I79_012811 Aspartyl/asparaginyl beta-hydroxylase, Cricetulus griseus [G3HPU1]

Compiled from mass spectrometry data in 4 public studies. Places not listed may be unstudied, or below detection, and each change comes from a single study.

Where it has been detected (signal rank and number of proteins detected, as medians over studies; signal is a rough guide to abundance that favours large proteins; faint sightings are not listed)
  CHO-K1GS cells: no. 430 of 4700 (1 study)
  CHO-K1 cells: no. 1200 of 5000 (2 studies, 1200 to 1300)
  V79 cells: no. 1200 of 2200 (1 study)

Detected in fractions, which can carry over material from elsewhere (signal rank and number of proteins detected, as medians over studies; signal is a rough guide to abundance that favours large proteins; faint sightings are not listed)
  CHO cells, subcellular fractions pooled: no. 650 of 4600 (1 study)